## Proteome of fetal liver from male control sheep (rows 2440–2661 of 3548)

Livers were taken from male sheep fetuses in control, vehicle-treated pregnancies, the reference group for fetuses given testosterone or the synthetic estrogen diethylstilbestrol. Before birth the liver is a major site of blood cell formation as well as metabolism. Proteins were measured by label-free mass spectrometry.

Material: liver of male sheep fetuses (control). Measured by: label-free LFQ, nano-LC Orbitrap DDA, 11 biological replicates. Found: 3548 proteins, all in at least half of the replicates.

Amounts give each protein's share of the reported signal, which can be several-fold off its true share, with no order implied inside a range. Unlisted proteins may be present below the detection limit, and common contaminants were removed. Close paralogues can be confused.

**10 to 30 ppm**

| Gene | Protein name | Matched species |
| --- | --- | --- |
| A0A0E3THH6 | RNA-directed RNA polymerase | Bovine viral diarrhea virus |
| ABP1 | Amine oxidase | Bos taurus |
| ACOT7 | Acyl-CoA thioesterase 7 | Bos taurus |
| ACTL6A | Actin like 6A | Sus scrofa |
| ADPGK | ADP dependent glucokinase | Ovis aries |
| ARMC1 | Armadillo repeat-containing protein 1 | Bos taurus |
| ARMC6 | Armadillo repeat containing 6 | Ovis aries |
| AUH | AU RNA binding methylglutaconyl-CoA hydratase | Equus caballus |
| AUH | AU RNA binding methylglutaconyl-CoA hydratase | Sus scrofa |
| B2M | Beta-2-microglobulin | Ovis aries |
| BCO2 | Beta-carotene oxygenase 2 | Ovis aries |
| BOLA3 | BolA-like protein 3 | Bos taurus |
| C1orf27 | Chromosome 1 open reading frame 27 | Ovis aries |
| CCS | Copper chaperone for superoxide dismutase | Ovis aries |
| CDH1 | Cadherin 1 | Ovis aries |
| CLUH | Clustered mitochondria protein homolog | Bos taurus |
| COA7 | Cytochrome c oxidase assembly factor 7 (putative) | Sus scrofa |
| COG7 | Conserved oligomeric Golgi complex subunit 7 | Bos taurus |
| COPG1 | Coatomer subunit gamma | Sus scrofa |
| COPS7A | COP9 signalosome subunit 7A | Ovis aries |
| CPSF7 | Cleavage and polyadenylation specific factor 7 | Bos taurus |
| CPXV011 | CPXV011 protein | Cowpox virus |
| DCTN1 | Dynactin subunit 1 | Ovis aries |
| DMGDH | Dimethylglycine dehydrogenase | Ovis aries |
| DYNC1I2 | Cytoplasmic dynein 1 intermediate chain 2 | Bos taurus |
| EHBP1L1 | EH domain binding protein 1 like 1 | Ovis aries |
| EIF3J | Eukaryotic translation initiation factor 3 subunit J | Bos taurus |
| ENDOG | Endonuclease G, mitochondrial | Bos taurus |
| ERCC3 | ERCC excision repair 3, TFIIH core complex helicase subunit | Ovis aries |
| FLOT1 | Flotillin-1 | Bos taurus |
| FMO1 | Flavin-containing monooxygenase | Ovis aries |
| FTO | Fat mass and obesity associated protein | Sus scrofa |
| GCN1 | GCN1, eIF2 alpha kinase activator homolog | Equus caballus |
| GFM1 | Elongation factor G, mitochondrial | Ovis aries |
| GGA1 | GGA1 protein | Bos taurus |
| GIT2 | GIT ArfGAP 2 | Bos taurus |
| GLUL | Glutamine synthetase | Bos taurus |
| GPR132 | G protein-coupled receptor 132 | Bos taurus |
| HDGFL2 | HDGF like 2 | Ovis aries |
| HGS | Hepatocyte growth factor-regulated tyrosine kinase substrate | Bos taurus |
| HPF1 | Histone PARylation factor 1 | Ovis aries |
| HSPBP1 | HSPA (Heat shock 70kDa) binding protein, cytoplasmic cochaperone 1 | Bos taurus |
| IDH3B | Isocitrate dehydrogenase [NAD] subunit beta, mitochondrial | Bos taurus |
| IFIT5 | Interferon induced protein with tetratricopeptide repeats 5 | Equus caballus |
| ITGB2 | Integrin beta-2 | Capra hircus |
| K9KD17 | Asparaginyl-tRNA synthetase, cytoplasmic-like protein | Equus caballus |
| KCMF1 | Potassium channel modulatory factor 1 | Equus caballus |
| KYAT3 | Kynurenine aminotransferase 3 | Ovis aries |
| L2HGDH | L-2-hydroxyglutarate dehydrogenase | Sus scrofa |
| LAMC1 | Laminin subunit gamma 1 | Bos taurus |
| LOC101104725 | Uncharacterized protein | Ovis aries |
| LRP1 | LDL receptor related protein 1 | Bos taurus |
| MAP4K1 | Mitogen-activated protein kinase kinase kinase kinase | Sus scrofa |
| MARS | Methionyl-tRNA synthetase | Ovis aries |
| MBD1 | Methyl-CpG binding domain protein 1 | Bos taurus |
| MECP2 | Methyl-CpG-binding protein 2 | Sus scrofa |
| MON2 | MON2 homolog, regulator of endosome-to-Golgi trafficking | Equus caballus |
| MRPS7 | Mitochondrial ribosomal protein S7 | Sus scrofa |
| MRPS9 | Small ribosomal subunit protein uS9m | Bos taurus |
| MTCH1 | MTCH1 protein | Bos taurus |
| NECTIN2 | Nectin cell adhesion molecule 2 | Ovis aries |
| NPC2 | NPC intracellular cholesterol transporter 2 | Bos taurus |
| OS9 | OS9, endoplasmic reticulum lectin | Ovis aries |
| PFDN6 | Prefoldin subunit 6 | Bos taurus |
| PLG | Plasminogen | Capra hircus |
| PPP1R14B | Protein phosphatase 1 regulatory subunit 14B | Sus scrofa |
| PPP5C | Serine/threonine-protein phosphatase | Bos taurus |
| PRPF6 | Pre-mRNA processing factor 6 | Sus scrofa |
| PTGS1 | Prostaglandin G/H synthase 1 | Ovis aries |
| PYGB | Glycogen phosphorylase, brain form | Bos taurus |
| REEP5 | Receptor expression-enhancing protein | Ovis aries |
| RFC3 | Replication factor C subunit 3 | Bos taurus |
| RHOG | Ras homolog family member G | Bos taurus |
| RPN2 | Ribophorin II | Equus caballus |
| SARM1 | Sterile alpha and TIR motif containing 1 | Ovis aries |
| SART1 | SART1, U4/U6.U5 tri-snRNP-associated protein 1 | Ovis aries |
| SDCBP | Uncharacterized protein | Sus scrofa |
| SDF4 | 45 kDa calcium-binding protein | Bos taurus |
| SDSL | Serine dehydratase like | Ovis aries |
| SERPINF2 | Alpha-2-antiplasmin | Bos taurus |
| SHPK | Uncharacterized protein | Ovis aries |
| SLC1A4 | Neutral amino acid transporter A | Bos taurus |
| SLC9A3R2 | Na(+)/H(+) exchange regulatory cofactor NHE-RF | Bos taurus |
| SND1 | Staphylococcal nuclease and tudor domain containing 1 | Ovis aries |
| SOAT2 | O-acyltransferase | Bos taurus |
| SPTLC1 | Serine palmitoyltransferase 1 | Bos taurus |
| SRP72 | Signal recognition particle subunit SRP72 | Equus caballus |
| STAM | Signal transducing adaptor molecule | Bos taurus |
| SYNPO2 | Synaptopodin 2 | Ovis aries |
| TFR2 | Transferrin receptor 2 | Ovis aries |
| THUMPD1 | THUMP domain-containing protein 1 | Bos taurus |
| TMED5 | Transmembrane emp24 domain-containing protein 5 | Bos taurus |
| TNKS1BP1 | Tankyrase 1 binding protein 1 | Ovis aries |
| TNS1 | Tensin 1 | Ovis aries |
| TPMT | Thiopurine S-methyltransferase | Capra hircus |
| TXLNA | Taxilin alpha | Bos taurus |
| VRTN | Vertnin | Sus scrofa |
| W5NPU0 | Uncharacterized protein | Ovis aries |
| W5P6M0 | Uncharacterized protein | Ovis aries |
| W5PBG1 | Uncharacterized protein | Ovis aries |
| W5PFF9 | Uncharacterized protein | Ovis aries |
| W5PMD2 | Uncharacterized protein | Ovis aries |
| WAPL | WAPL cohesin release factor | Sus scrofa |
| ZFR | Zinc finger RNA binding protein | Sus scrofa |

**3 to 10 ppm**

| Gene | Name | Matched species |
| --- | --- | --- |
| A6QQF5 | Quinone oxidoreductase-like protein 2 | Bos taurus |
| ACSS1 | Acyl-CoA synthetase short chain family member 1 | Sus scrofa |
| AGL | Glycogen debranching enzyme | Equus caballus |
| AGPS | Alkylglycerone-phosphate synthase | Bos taurus |
| AGR2 | Anterior gradient 2, protein disulphide isomerase family member | Ovis aries |
| ANAPC7 | Anaphase promoting complex subunit 7 | Sus scrofa |
| APEX1 | DNA repair nuclease/redox regulator APEX1 | Bos taurus |
| APOM | Apolipoprotein M | Bos taurus |
| ARID1A | AT-rich interaction domain 1A | Sus scrofa |
| ARL6IP5 | PRA1 family protein 3 | Bos taurus |
| ARMC10 | Armadillo repeat containing 10 | Ovis aries |
| ATP6V1E1 | V-type proton ATPase subunit E 1 | Bos taurus |
| BIN1 | Bridging integrator 1 | Bos taurus |
| BPNT1 | 3'(2'),5'-bisphosphate nucleotidase 1 | Bos taurus |
| BRWD1 | Proteasome assembly chaperone 1 | Sus scrofa |
| C16H5orf51 | Uncharacterized protein | Ovis aries |
| C16orf62 | Chromosome 16 open reading frame 62 | Bos taurus |
| C3 | Complement component C3 | Ovis aries |
| C5 | Complement C5 | Ovis aries |
| CCDC6 | Coiled-coil domain containing 6 | Equus caballus |
| CELF1 | CUGBP Elav-like family member 1 | Bos taurus |
| CETN2 | Centrin-2 | Bos taurus |
| CFH | Complement factor H | Bos taurus |
| CIAO1 | Probable cytosolic iron-sulfur protein assembly protein CIAO1 | Ovis aries |
| CLASP1 | Cytoplasmic linker associated protein 1 | Bos taurus |
| CLPP | ATP-dependent Clp protease proteolytic subunit | Ovis aries |
| CLYBL | Citrate lyase beta like | Ovis aries |
| COMMD3 | COMM domain-containing protein 3 | Bos taurus |
| CPNE1 | Copine-1 | Bos taurus |
| CYRIB | CYFIP-related Rac1 interactor B | Bos taurus |
| DDX39A | DExD-box helicase 39A | Bos taurus |
| DECR2 | 2,4-dienoyl CoA reductase 2, peroxisomal | Sus scrofa |
| DIABLO | Diablo IAP-binding mitochondrial protein | Ovis aries |
| DUSP3 | Dual specificity phosphatase 3 | Equus caballus |
| DYNC1LI1 | Dynein cytoplasmic 1 light intermediate chain 1 | Ovis aries |
| ECHDC1 | Ethylmalonyl-CoA decarboxylase 1 | Ovis aries |
| EDEM3 | alpha-1,2-Mannosidase | Ovis aries |
| EML4 | Echinoderm microtubule associated protein like 4 | Ovis aries |
| ENTPD8 | Ectonucleoside triphosphate diphosphohydrolase 8 | Bos taurus |
| ESRP2 | Epithelial splicing regulatory protein 2 | Ovis aries |
| GAA | Glucosidase alpha, acid | Ovis aries |
| GBA | Glucosylceramidase | Ovis aries |
| GOLGA5 | Golgin A5 | Bos taurus |
| GOSR1 | Golgi SNAP receptor complex member 1 | Bos taurus |
| GOSR2 | Uncharacterized protein | Bos taurus |
| GTF2F2 | General transcription factor IIF subunit 2 | Bos taurus |
| ILKAP | Integrin-linked kinase-associated serine/threonine phosphatase 2C | Bos taurus |
| IQGAP1 | IQ motif containing GTPase activating protein 1 | Bos taurus |
| IST1 | IST1 homolog | Bos taurus |
| LAMTOR2 | Ragulator complex protein LAMTOR2 | Bos taurus |
| LMF2 | Lipase maturation factor | Ovis aries |
| LMNA | Prelamin-A/C | Sus scrofa |
| LMNB2 | Lamin B2 | Ovis aries |
| LOC100515222 | UDP-glucuronosyltransferase | Sus scrofa |
| LOC101102413 | Uncharacterized protein | Ovis aries |
| LOC101108419 | Uncharacterized protein | Ovis aries |
| LOC106990122 | Uncharacterized protein | Ovis aries |
| LOC107133263 | Histone H2B | Bos taurus |
| LRBA | LPS responsive beige-like anchor protein | Ovis aries |
| METAP1 | Methionine aminopeptidase 1 | Bos taurus |
| MIA3 | MIA family member 3, ER export factor | Ovis aries |
| MMGT1 | ER membrane protein complex subunit 5 | Bos taurus |
| MOGS | Mannosyl-oligosaccharide glucosidase | Sus scrofa |
| MRPS25 | Mitochondrial ribosomal protein S25 | Equus caballus |
| MTIF3 | Mitochondrial translational initiation factor 3 | Ovis aries |
| MTPAP | Mitochondrial poly(A) polymerase | Ovis aries |
| MYLK | Myosin light chain kinase, smooth muscle | Ovis aries |
| NFU1 | NFU1 iron-sulfur cluster scaffold | Bos taurus |
| NOL9 | Nucleolar protein 9 | Ovis aries |
| NUP85 | Nucleoporin 85 | Sus scrofa |
| PAPSS2 | 3-phosphoadenosine 5-phosphosulfate synthase 2 | Bos taurus |
| PARP2 |  | Ovis aries |
| PCCA | PCCA protein | Bos taurus |
| PDIA4 | Protein disulfide-isomerase | Sus scrofa |
| PEA15 | Phosphoprotein enriched in astrocytes 15 | Bos taurus |
| PGM3 | Phosphoacetylglucosamine mutase | Ovis aries |
| PGP | Glycerol-3-phosphate phosphatase | Bos taurus |
| PLAA | PLAA protein | Bos taurus |
| POGLUT1 | Protein O-glucosyltransferase 1 | Ovis aries |
| POLD1 | DNA polymerase | Equus caballus |
| PPP2R5D | PPP2R5D protein | Bos taurus |
| PPP3CA | Protein phosphatase 3 catalytic subunit alpha | Bos taurus |
| PPP4R2 | Protein phosphatase 4 regulatory subunit 2 | Sus scrofa |
| PPP4R3B | Protein phosphatase 4 regulatory subunit 3B | Equus caballus |
| PRPF3 | U4/U6 small nuclear ribonucleoprotein Prp3 | Bos taurus |
| PTP4A2 | Uncharacterized protein | Bos taurus |
| RFC4 | Replication factor C subunit 4 | Ovis aries |
| RFC5 | Replication factor C subunit 5 | Bos taurus |
| RIN3 | Ras and Rab interactor 3 | Ovis aries |
| SCPEP1 | Carboxypeptidase | Ovis aries |
| SELENOF | Selenoprotein F | Bos taurus |
| SFXN5 | Sideroflexin | Ovis aries |
| SGSH | N-sulfoglucosamine sulfohydrolase | Ovis aries |
| SIL1 | SIL1 nucleotide exchange factor | Ovis aries |
| SLC22A18 | Solute carrier family 22 member 18 | Bos taurus |
| STAB1 | Stabilin 1 | Ovis aries |
| STIM1 | Uncharacterized protein | Sus scrofa |
| STXBP3 | Syntaxin binding protein 3 | Bos taurus |
| TBCB | Tubulin-folding cofactor B | Bos taurus |
| TCEA3 | Transcription elongation factor A protein 3 | Bos taurus |
| TDH | L-threonine 3-dehydrogenase, mitochondrial | Bos taurus |
| THOC2 | Uncharacterized protein | Bos taurus |
| TOM1 | Target of myb1 | Bos taurus |
| TOM1 | Target of myb1 membrane trafficking protein | Equus caballus |
| TRAM1 | Translocating chain-associated membrane protein 1 | Bos taurus |
| TRIM32 | Tripartite motif containing 32 | Equus caballus |
| UBTF | Upstream binding transcription factor, RNA polymerase I | Sus scrofa |
| UCHL5 | Ubiquitin carboxyl-terminal hydrolase isozyme L5 | Bos taurus |
| UFD1 | Ubiquitin recognition factor in ER associated degradation 1 | Sus scrofa |
| UHRF1 | E3 ubiquitin-protein ligase UHRF1 | Bos taurus |
| UNC45A | Unc-45 myosin chaperone A | Ovis aries |
| UPF2 | UPF2, regulator of nonsense mediated mRNA decay | Equus caballus |
| USP10 | Ubiquitin carboxyl-terminal hydrolase 10 | Bos taurus |
| USP11 | Ubiquitin specific peptidase 11 | Ovis aries |
| VP5 | Outer capsid protein | African horse sickness virus 9 |
| W5PIZ6 | Uncharacterized protein | Ovis aries |
| W5PWM2 | Uncharacterized protein | Ovis aries |
| W5Q4H9 | Nucleoside diphosphate kinase | Ovis aries |